Title: GRV2 DnaJ homolog subfamily C GRV2 in Arabidopsis thaliana

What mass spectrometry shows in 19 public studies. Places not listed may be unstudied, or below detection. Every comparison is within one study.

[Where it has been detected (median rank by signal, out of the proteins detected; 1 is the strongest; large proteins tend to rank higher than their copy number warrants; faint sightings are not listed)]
  embryo — no. 91 of 1900 (1 study)
  leaf epidermis (Arabidopsis thaliana with Fusarium graminearum) — no. 1200 of 3600 (1 study)
  seed — no. 2100 of 7800 (1 study)
  seedling — no. 2000 of 4900 (5 studies, 1800 to 4200)
  leaf epidermis — no. 1800 of 3700 (1 study)
  cell suspension culture — no. 2300 of 4800 (1 study)
  root — no. 2800 of 6600 (5 studies, 2300 to 3600)
  shoot — no. 2900 of 6000 (3 studies, 2800 to 4200)
  whole plant — no. 3800 of 6500 (3 studies, 2900 to 5100)

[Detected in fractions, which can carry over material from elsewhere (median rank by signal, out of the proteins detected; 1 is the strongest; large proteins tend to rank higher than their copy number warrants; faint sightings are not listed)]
  seed, polysomes — no. 1000 of 5300 (1 study)
  seed, monosomes — no. 1300 of 6300 (1 study)

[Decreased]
  imbibed (48 h) vs after-ripened seeds, monosomal fraction [seeds of Arabidopsis thaliana accession Col-0]: 2.6x (n=3)
  imbibed (48 h) vs after-ripened seeds, monosomal fraction [seeds of Arabidopsis thaliana accession Cvi-0]: 3.1x (n=3)
  72 h white light vs 0 h (etiolated) [whole seedlings of Arabidopsis thaliana Col-0 grown 3 days in the dark]: 4.7x (n=3)